# Slc7a2 (Cationic amino acid transporter 2) in Rattus norvegicus

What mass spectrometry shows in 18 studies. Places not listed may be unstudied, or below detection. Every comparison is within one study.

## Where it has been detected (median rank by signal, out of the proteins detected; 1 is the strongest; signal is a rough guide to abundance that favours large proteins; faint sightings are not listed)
- INS-1E cells; no. 850 of 6300 (2 studies, 490 to 1200)
- prostate; no. 1200 of 3900 (1 study)
- INS-1 832/13 cells; no. 1300 of 3200 (1 study)
- bone marrow mesenchymal stromal cells; no. 2000 of 7300 (1 study)
- liver; no. 1800 of 3900 (4 studies, 1200 to 3300)
- INS-1 cells; no. 2200 of 5000 (1 study)
- trigeminal ganglion; no. 2800 of 4800 (1 study)
- submandibular gland; no. 3000 of 4700 (1 study)
- cerebellar white matter; no. 3200 of 4900 (1 study)
- cerebellum molecular layer; no. 3400 of 5100 (1 study)
- hippocampus; no. 4800 of 8500 (2 studies, 4800 to 4900)

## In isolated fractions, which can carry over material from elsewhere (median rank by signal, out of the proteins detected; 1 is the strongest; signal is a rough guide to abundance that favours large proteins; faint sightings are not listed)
- INS-1E cells, membranes; no. 780 of 9300 (1 study)
- INS-1E cells, nucleus; no. 1200 of 9300 (1 study)

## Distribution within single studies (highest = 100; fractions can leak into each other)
- angiotumoroids 100, microvascular fragment spheroids 21
- fractions of INS-1E cells: membranes 100, nucleus 83, whole 59, cytoplasm 4

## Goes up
- angiotumoroids of primary rat breast tumor cells co-cultured with adipose-derived microvascular fragments in low-attachment culture vs spheroids of primary rat breast tumor cells grown in low-attachment culture; angiotumoroid (tumor cells plus microvascular fragments) vs tumor cell spheroid: quantified only in Angiotumoroid (n=4)
- angiotumoroids of primary rat breast tumor cells co-cultured with adipose-derived microvascular fragments in low-attachment culture vs spheroids of rat adipose-derived microvascular fragments grown in low-attachment culture; angiotumoroid (tumor cells plus microvascular fragments) vs microvascular fragment spheroid: 4.9× (n=4)
- primary liver sinusoidal endothelial cells from male Sprague Dawley rats, cultured on collagen; dexamethasone vs untreated, both at 24 h: 1.5× (n=3)
- primary liver sinusoidal endothelial cells from male Sprague Dawley rats, cultured on collagen; dexamethasone plus IL-1β vs IL-1β alone, at 24 h: 1.6× (n=3)
- rat alveolar macrophage NR8383 cells; iE-DAP (24 h) vs untreated: 2.5× (n=4)
- rat alveolar macrophage NR8383 cells; iE-DAP with CDX vs iE-DAP alone: 1.6× (n=4)

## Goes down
- liver of rats; ZSF1 obese HFpEF vs WKY control: 1.5× (n=5)

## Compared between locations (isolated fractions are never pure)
- Rattus norvegicus INS-1E cells; cytoplasm vs total lysate: 21× lower (n=3)